Title: Macaca fascicularis NAGA (Alpha-galactosidase) [A0A2K5U017]

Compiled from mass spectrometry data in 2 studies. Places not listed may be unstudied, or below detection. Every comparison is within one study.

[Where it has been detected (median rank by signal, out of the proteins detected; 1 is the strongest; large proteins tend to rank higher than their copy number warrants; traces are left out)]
* liver: #740 of 4300 (1 study)
* sperm: #770 of 1500 (1 study)

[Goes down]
* sperm of adult cynomolgus macaques; cryopreservation without AFP III vs fresh: 2.9× (n=3)